Hydroxyacylglutathione hydrolase 1, mitochondrial (GLX2-1), Arabidopsis thaliana

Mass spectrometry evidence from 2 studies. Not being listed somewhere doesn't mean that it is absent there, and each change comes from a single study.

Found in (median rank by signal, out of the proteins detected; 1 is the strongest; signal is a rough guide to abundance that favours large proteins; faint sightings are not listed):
- root	#3300 of 7800 (2 studies, 2900 to 3800)

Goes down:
- 10 mM KNO3 vs 1 mM KNO3, in Col-0 wild type, in roots of 11-day-old Arabidopsis thaliana seedlings: 1.6× (n=4)
- 10 mM KNO3 vs 1 mM KNO3, in anac mutant, in roots of 11-day-old Arabidopsis thaliana seedlings: 1.5× (n=3)